LONP2 – Lon protease homolog 2, peroxisomal, Gallus gallus [F1NYI8]

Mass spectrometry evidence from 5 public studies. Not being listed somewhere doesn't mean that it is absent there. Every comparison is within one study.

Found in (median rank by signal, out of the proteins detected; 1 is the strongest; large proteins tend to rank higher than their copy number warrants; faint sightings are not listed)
- liver [no. 2700 of 5300 (1 study)]
- DT40 cells [no. 3800 of 6100 (1 study)]
- brain [no. 4200 of 6300 (1 study)]
- chondrogenic micromass culture [no. 4100 of 5900 (1 study)]

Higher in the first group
- chondrogenic micromass cultures from chicken embryonic limb bud chondroprogenitor cells | day 15 vs day 1 of chondrogenic culture | 1.8-fold (n=3)

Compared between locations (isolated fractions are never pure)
- Gallus gallus embryo cells | migrasomes (collagen) vs cell body | 1.9-fold higher (n=3)
- Gallus gallus embryo cells | migrasomes (trypsin) vs cell body | 2.3-fold higher (n=2)